== Homo sapiens ACD – Adrenocortical dysplasia protein homolog ==

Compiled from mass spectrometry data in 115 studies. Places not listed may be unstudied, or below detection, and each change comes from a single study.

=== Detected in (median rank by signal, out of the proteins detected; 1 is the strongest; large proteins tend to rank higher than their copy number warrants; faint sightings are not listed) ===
- HEK293 Flp-In cells  no. 2400 of 8400 (1 study)
- BLM cells  no. 2400 of 7700 (1 study)
- NCI-H1975 cells  no. 2400 of 7900 (1 study)
- SK-MEL-2 cells  no. 2500 of 8000 (1 study)
- SK-MEL-147 cells  no. 2600 of 8000 (1 study)
- CD4+ T cells  no. 2800 of 7700 (2 studies, 2400 to 3300)
- LPS141 cells  no. 3000 of 8200 (1 study)
- VL-17A cells  no. 3300 of 6100 (1 study)
- K562 cells  no. 3700 of 7300 (4 studies, 2800 to 5400)
- A431 cells  no. 4000 of 8000 (2 studies, 2800 to 5200)
- RC-K8 cells  no. 4100 of 7800 (1 study)
- lymphoma cell lines  no. 4600 of 9100 (1 study)
- HAP1 cells  no. 4100 of 7100 (5 studies, 3100 to 5900)
- LP-1 cells  no. 4400 of 8100 (1 study)
- MCF7 cells  no. 4500 of 8200 (2 studies, 3200 to 5800)
- HEK293 cells  no. 4600 of 8200 (6 studies, 1500 to 7200)
- blastocyst  no. 3900 of 5800 (1 study)
- HepG2 cells  no. 4600 of 8200 (3 studies, 4100 to 6300)
- CD8+ CAR-T cells  no. 4100 of 6400 (1 study)
- NCI-H2030 cells  no. 4100 of 6200 (1 study)
- OPM-2 cells  no. 4700 of 8100 (1 study)
- A2780 cells  no. 4500 of 7600 (2 studies, 4000 to 5100)
- LX-2 cells  no. 4500 of 7300 (2 studies, 4300 to 4700)
- HCT116 cells  no. 4900 of 8700 (3 studies, 4600 to 5200)
- Huh7 cells  no. 5000 of 9000 (4 studies, 4100 to 6600)
- OVCAR-8 cells  no. 4100 of 6000 (1 study)
- EGI-1 cells  no. 4000 of 5800 (1 study)
- HEK293T cells  no. 4800 of 8000 (6 studies, 2300 to 5400)
- SW620 cells  no. 4500 of 7200 (1 study)
- SW1990 cells  no. 4600 of 7000 (1 study)
- PANC-1 cells  no. 4900 of 7800 (1 study)
- fibroblasts (Homo sapiens with human cytomegalovirus)  no. 4500 of 6600 (1 study)
- prostate cancer cells  no. 5400 of 9600 (1 study)
- A549 cells  no. 4900 of 8000 (2 studies, 4400 to 5400)
- 1321N1 cells  no. 5800 of 11000 (1 study)
- Jurkat cells  no. 4900 of 7600 (6 studies, 2000 to 5500)
- U2OS cells  no. 5300 of 8700 (3 studies, 3500 to 5400)
- induced pluripotent stem cells  no. 5000 of 8000 (3 studies, 2800 to 6300)
- HMC3 cells  no. 5200 of 8200 (1 study)
- RKO cells  no. 4900 of 7200 (2 studies, 4700 to 5200)
- MIA PaCa-2 cells  no. 5500 of 8600 (1 study)
- HMy2.C1R cells  no. 5200 of 7700 (1 study)
- brain endothelial cells  no. 5500 of 8500 (1 study)
- HFFF-TERT fibroblasts (Homo sapiens with Human betaherpesvirus 5)  no. 5300 of 7800 (1 study)
- SK-MEL-28 cells  no. 6300 of 11000 (1 study)
- medulloblastoma  no. 5500 of 8200 (1 study)
- MDA-MB-468 cells  no. 6400 of 11000 (1 study)
- leukemic stem/progenitor cells  no. 5400 of 7800 (1 study)
- medulloblastoma tumor  no. 5600 of 8300 (1 study)
- aortic endothelial cells  no. 5800 of 8600 (1 study)
- LS180 cells  no. 6500 of 11000 (1 study)
- kidney endothelial cells  no. 5800 of 8500 (1 study)
- DLD-1 cells  no. 6100 of 9300 (2 studies, 5800 to 6400)
- SH-SY5Y cells  no. 6200 of 9400 (3 studies, 3500 to 6700)
- HUVEC  no. 6000 of 8900 (2 studies, 5700 to 6400)
- T-REx-293 cells  no. 6000 of 8900 (1 study)
- MDA-MB-231 cells  no. 6300 of 9400 (3 studies, 6200 to 6700)
- HaCaT cells  no. 6200 of 9000 (2 studies, 5700 to 6700)
- PSN1 cells  no. 6100 of 8900 (1 study)
- embryonic stem cells  no. 6200 of 9000 (1 study)
- embryoid bodies  no. 6700 of 9500 (1 study)
- iPSC-derived cardiomyocytes  no. 7300 of 11000 (1 study)

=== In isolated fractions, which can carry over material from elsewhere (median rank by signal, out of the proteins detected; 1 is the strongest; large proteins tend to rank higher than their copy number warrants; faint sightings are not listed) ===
- IMR-90 cells, insoluble fraction  no. 340 of 7300 (1 study)

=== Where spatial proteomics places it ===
- nucleus  NCI-H2009 cells, HEK293 cells
- cytosol, including cytoskeleton (UniProt gives nucleus and chromosome)  HCC827 cells

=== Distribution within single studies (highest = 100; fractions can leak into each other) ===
- haematopoietic and lymphoid cancer cell lines 100, bone cancer cell lines 73, upper aerodigestive tract cancer cell lines 67, liver cancer cell lines 64, down to biliary tract cancer cell lines 31
- BT-20 cells 100, SUM149PT cells 83, HCC38 cells 77, MCF7 cells 77, down to HCC1419 cells 56
- A3 cells 100, KARPAS-45 cells 95, Kasumi-9 cells 79, COG-LL-319h cells 78, down to COG-LL-317 cells 52
- NCI-H2030 cells 100, Jurkat cells 57, NCI-H1975 cells 48, BLM cells 47, down to K562 cells 25
- HLF cells 100, HLE cells 74, SNU-387 cells 72, Huh7 cells 56, down to PH5CM-LTb1 cells 9
- fractions of neural stem cells: nucleus 100, whole 46, cytosol 30

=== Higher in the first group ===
- MG132 vs DMSO in complete medium, in human HEK293T cells: 2.2x (n=4)
- MLN4924 vs DMSO in complete medium, in human HEK293T cells: 1.6x (n=4)
- MG132 vs DMSO in cysteine-free medium, in human HEK293T cells: 1.6x (n=4)
- MLN4924 vs DMSO in cysteine-free medium, in human HEK293T cells: 1.6x (n=4)
- chronic BRAF-inhibitor resistant vs parental, both DMSO-treated, in human K029A melanoma cells: 2.7x (n=3)
- H2O2 (60 min) vs untreated, in chromatin fraction of human U2OS cells: 2x (n=4)

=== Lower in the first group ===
- 6 Gy irradiation (48 h) vs untreated, in PBRM1 knockout cells, in human 1BR3-hTERT immortalized fibroblasts: 1.7x (n=2)
- riboflavin-deficient vs 1 µM riboflavin medium, 144 h, in human A375 melanoma cells: 1.6x (n=5)
- influenza A virus infection (18 h) vs mock, in human A549 cells: quantified only in mock (n=3)
- EBV infection (4 days) vs uninfected, in primary B cells isolated from human peripheral blood and cultured: 1.6x (n=3)
- EBV infection (7 days) vs uninfected, in primary B cells isolated from human peripheral blood and cultured: 1.8x (n=3)
- EBV infection (14 days) vs uninfected, in primary B cells isolated from human peripheral blood and cultured: 2x (n=3)
- EBV infection (28 days) vs uninfected, in primary B cells isolated from human peripheral blood and cultured: 1.8x (n=3)
- embryoid bodies vs iPSCs, in embryoid bodies differentiated from human hi12 iPSCs vs human hi12 induced pluripotent stem cells: 1.4x (n=3)
- embryoid body differentiation vs undifferentiated stem cells, in embryoid bodies differentiated from human HS980 embryonic stem cells vs human HS980 embryonic stem cells: 1.5x (n=3)
- auxin-induced UPF1 depletion (24 h) vs DMSO, in human HCT116 cells with auxin-inducible degron-tagged UPF1: 1.6x (n=4)
- COX6B1 knockout vs wild type, in human HEK293 cells: 1.7x (n=3)
- ATP5F1B knockout vs wild type, in human HEK293 cells: 1.8x (n=3)
- hypoxia (1% O2, 1 week) vs normoxia (21% O2), in human HEK293 wild-type cells: quantified only in Normoxia (n=3)
- venetoclax-azacitidine resistant subline vs parental, in human HL-60 acute myeloid leukemia cells: 1.5x (n=4)
- narciclasine (24 h) vs DMSO, in human HMC3 microglial cells: 1.7x (n=3)
- Zika virus infection vs mock, in empty-vector control cells, in human Huh7.5 hepatoma cells transduced with lentivirus: quantified only in control mock (n=4)
- dengue virus 2 infection vs mock, in empty-vector control cells, in human Huh7.5 hepatoma cells transduced with lentivirus: quantified only in control mock (n=5)
- replicative senescent vs proliferative, in NP-40-insoluble fraction of human IMR90 lung fibroblasts: 1.5x (n=4)
- Inflachromene (5 days) vs untreated, in proliferative early-passage human IMR90 lung fibroblasts: 2.3x (n=3)
- DMAG-17 (3 days) vs untreated, in proliferative early-passage human IMR90 lung fibroblasts: 1.9x (n=3)
- serum starvation (0.01% FBS, 1 day) vs complete medium, in proliferative early-passage human IMR90 lung fibroblasts: 1.7x (n=3)
- day 7 of neuronal induction vs undifferentiated iPSCs, in human iPSC-derived cells carrying doxycycline-inducible NGN2, cultured feeder-free: 2.2x (n=3)
- day 14 of neuronal induction vs undifferentiated iPSCs, in human iPSC-derived cells carrying doxycycline-inducible NGN2, cultured feeder-free: 1.7x (n=3)
- day 7 of neuronal differentiation vs undifferentiated iPSCs, in human KOLF2.1J iPSCs differentiated into neurons in culture: 1.6x (n=5)
- day 14 of neuronal differentiation vs undifferentiated iPSCs, in human KOLF2.1J iPSCs differentiated into neurons in culture: 1.6x (n=5)
- pitavastatin (24 h) vs DMSO, in BRAF-inhibitor resistant cells, in human K029A melanoma cells: 1.3x (n=3)
- palbociclib (7 days) vs DMSO, in serum-containing medium, in human MDA-MB-231 breast cancer cells: 1.5x (n=2)
- JPH203 vs untreated, in human MIA PaCa-2 pancreatic cancer cells: 1.5x (n=3)
- dexamethasone plus spironolactone 10 µM vs solvent control, in human MM1.S multiple myeloma cells: 1.8x (n=4)
- E14 (1 µM, 18 h) vs DMSO, in human MM.1S multiple myeloma cells: 2.5x (n=4)
- compound T (48 h) vs DMSO, in human NCI-H660 cells: quantified only in H660 DMSO (n=3)
- RMC-7977 (24 h) vs DMSO, in human PANC-1 pancreatic cancer cells: 1.6x (n=3)
- RMC-7977 (168 h) vs DMSO, in human PANC-1 pancreatic cancer cells: 2.2x (n=3)
- 5 uM brequinar (7 days) vs DMSO, in human PaTu-8902 pancreatic cancer cells: 1.4x (n=3)
- CDS2 knockout vs control sgRNA, in human SK-MEL-2 melanoma cells: 1.8x (n=4)
- hypoxia vs normoxia, both at pH 7.4, in human SW1222 colorectal cancer cells: 2.1x (n=3)
- hypoxia vs normoxia, both at pH 6.4, in human SW1222 colorectal cancer cells: 2.9x (n=3)
- MVA infection with cytosine arabinoside (12 h) vs mock-infected (12 h), in PMA-differentiated human THP-1 macrophages: 1.3x (n=2)

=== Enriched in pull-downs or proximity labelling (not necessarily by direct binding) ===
- GFP-TRIB3 N-terminal deletion pull-down vs GFP alone, in anti-GFP pull-downs from human HEK293T cells transiently expressing GFP-fusion proteins: 6.2x (n=3)
- GFP-TRIB3 C-terminal deletion pull-down vs GFP alone, in anti-GFP pull-downs from human HEK293T cells transiently expressing GFP-fusion proteins: 8.7x (n=3)
- nucleosome pull-down vs empty beads, in streptavidin-bead pull-downs from human HEK293T cell lysate: 120x (n=3)
- chromatosome (unmodified H1.2) pull-down vs empty beads, in streptavidin-bead pull-downs from human HEK293T cell lysate: 86x (n=3)
- telomere-targeting sgRNA vs GAL4 control sgRNA, in dCas9-GFP pull-downs of crosslinked chromatin from human U2OS cells: quantified only in sgTelomere (n=4)
- TRF2 ChIP vs IgG ChIP, in anti-TRF2 ChIP from crosslinked human U2OS cells vs anti-IgG ChIP from crosslinked human U2OS cells: 230x (n=4)

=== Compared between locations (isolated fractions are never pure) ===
- nucleus vs cytosol, resting cells, in Homo sapiens CD4+ T cells: 3.1x higher (n=3)
- HepG2 cells vs PH5CH hepatocytes, in Homo sapiens: 1.7x higher (n=3)
- HLE cells vs PH5CH hepatocytes, in Homo sapiens: 2.3x higher (n=3)
- nucleus vs whole cell input, in human neural stem cells: 2.2x higher (n=4)
- nucleus vs cytosol, in human neural stem cells: 3.2x higher (n=4)

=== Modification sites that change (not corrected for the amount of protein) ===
- S25 phosphorylation (Q96AP0): 10% serum (10 min) vs untreated, in human cardiac myocytes (HCM) in culture: 27x lower (n=4)
- S25 phosphorylation (Q96AP0): activation for 6 h vs unstimulated, in human Jurkat T cells: 1.7x higher (n=3)
- S25 phosphorylation (Q96AP0): 10% serum (10 min) vs untreated, in human ML-1 cells: 1.7x lower (n=4)
- S25 phosphorylation (Q96AP0): USP7 inhibitor (4 h) vs untreated, in human retinal pigment epithelial cells: 1.5x higher (n=2)
- S25 phosphorylation (Q96AP0): DYRK1B-SFB overexpression (doxycycline, 36 h) vs DYRK1B control line, in human RPE1 epithelial cells: 2.1x lower (n=2)
- S316 phosphorylation (Q96AP0): 10% serum (10 min) vs untreated, in human BT-474 cells: 3.7x higher (n=4)
- S316 phosphorylation (Q96AP0): 10% serum (10 min) vs untreated, in human cardiac myocytes (HCM) in culture: 3.8x higher (n=4)
- S316 phosphorylation (Q96AP0): 10% serum (10 min) vs untreated, in human HaCaT cells: 2.5x higher (n=4)
- S339 phosphorylation (Q96AP0): DYRK1A(WT)-SFB overexpression vs parental, in human RPE-1 retinal pigment epithelial cells: 2.9x lower (n=4)
- S339 phosphorylation (Q96AP0): kinase-dead DYRK1A(K188R)-SFB vs wild-type DYRK1A-SFB overexpression, in human RPE-1 retinal pigment epithelial cells: 2.6x higher (n=4)
- S339 phosphorylation (Q96AP0): LB-100 (4 µM, 12 h) vs untreated, in human SW-480 colorectal adenocarcinoma cells: 2.4x lower (n=4)
- S349 phosphorylation (Q96AP0): 10% serum (10 min) vs untreated, in human cardiac myocytes (HCM) in culture: 4.3x lower (n=4)
- S349 phosphorylation (Q96AP0): 10% serum (10 min) vs untreated, in human HaCaT cells: 63x higher (n=4)
- S349 phosphorylation (Q96AP0): DYRK1A(WT)-SFB overexpression vs parental, in human RPE-1 retinal pigment epithelial cells: 4.9x lower (n=4)
- S349 phosphorylation (Q96AP0): kinase-dead DYRK1A(K188R)-SFB vs wild-type DYRK1A-SFB overexpression, in human RPE-1 retinal pigment epithelial cells: 4.3x higher (n=4)
- S349 phosphorylation (Q96AP0): SCF (8 min) vs untreated, in human skin-derived mast cells cultured from skin: 1.9x higher (n=3)
- S349 phosphorylation (Q96AP0): SCF (30 min) vs untreated, in human skin-derived mast cells cultured from skin: 3.2x higher (n=3)
- S349 phosphorylation (Q96AP0): SCF (8 min) vs untreated, in human skin-derived mast cells cultured from foreskin tissue: 1.9x higher (n=3)
- S349 phosphorylation (Q96AP0): SCF (30 min) vs untreated, in human skin-derived mast cells cultured from foreskin tissue: 3.2x higher (n=3)